Title: Foxp1, Forkhead box protein P1, Rattus norvegicus

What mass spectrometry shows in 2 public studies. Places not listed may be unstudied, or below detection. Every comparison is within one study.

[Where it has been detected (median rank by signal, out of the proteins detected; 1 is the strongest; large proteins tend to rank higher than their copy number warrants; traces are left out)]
- thymus  #2500 of 3800 (1 study)
- INS-1E cells  #6300 of 10000 (1 study)

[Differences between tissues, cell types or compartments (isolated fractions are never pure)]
- membrane fraction vs total lysate, in Rattus norvegicus INS-1E cells: 1.6-fold higher (n=3)